Title: PPT1 Palmitoyl-protein thioesterase 1, Bos taurus [P45478]

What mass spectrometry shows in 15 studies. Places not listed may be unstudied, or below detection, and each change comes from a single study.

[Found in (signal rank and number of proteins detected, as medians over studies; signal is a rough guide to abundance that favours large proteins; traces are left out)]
anterior pituitary; #680 of 3800 (1 study)
vitreous humor; #430 of 1200 (1 study)
cumulus cells; #600 of 2100 (1 study)
myoblasts; #1100 of 4800 (1 study)
cerebral cortex; #650 of 1200 (1 study)
granulosa cells; #1600 of 4100 (1 study)
sperm; #1100 of 2100 (2 studies, 910 to 1300)
kidney; #1900 of 5200 (1 study)
submandibular gland; #1600 of 3100 (1 study)
blastocyst; #1500 of 2300 (1 study)
testis; #2200 of 4400 (1 study)
arcuate nucleus; #2800 of 4300 (1 study)

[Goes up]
estrous cycle day >18 vs day 13-17 (regression), in corpus luteum of German Fleckvieh dairy cows: 4.2× (n=8)
pregnancy month >7 vs month 1-2, in corpus luteum of German Fleckvieh dairy cows: 1.5× (n=8)

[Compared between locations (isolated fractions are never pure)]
endometrium vs oviduct, in Bos taurus decellularized extracellular matrix: 2.6× higher (n=10)